# Slc4a5, Electrogenic sodium bicarbonate cotransporter 4, Mus musculus

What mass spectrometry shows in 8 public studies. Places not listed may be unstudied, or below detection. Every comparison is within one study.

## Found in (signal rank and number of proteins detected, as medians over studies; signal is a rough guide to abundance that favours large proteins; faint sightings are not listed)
brain endothelial cells | #1800 of 5800 (2 studies, 650 to 2900)
forebrain | #3400 of 7600 (1 study)
hippocampus | #4100 of 6900 (2 studies, 3600 to 4500)
retina | #4300 of 6900 (2 studies, 3600 to 4900)
brain | #6300 of 9900 (1 study)

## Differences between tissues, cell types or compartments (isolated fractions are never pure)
Mus musculus | cerebellum vs frontal cortex | 3.5-fold lower (n=8)